Title: Pe7Fe14 (non-specific protein-tyrosine kinase), Homo sapiens [W0S1J7]

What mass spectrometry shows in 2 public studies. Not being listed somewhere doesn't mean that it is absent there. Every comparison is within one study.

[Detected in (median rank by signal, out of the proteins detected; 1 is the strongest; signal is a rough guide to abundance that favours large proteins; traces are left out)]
• AML cells: no. 3500 of 5700 (1 study)
• HEK293 cells: no. 4500 of 8200 (1 study)
• GAMG cells: no. 4300 of 7400 (1 study)
• U-87 MG cells: no. 4500 of 7400 (1 study)
• A549 cells: no. 5400 of 8200 (1 study)
• MCF7 cells: no. 5500 of 8300 (1 study)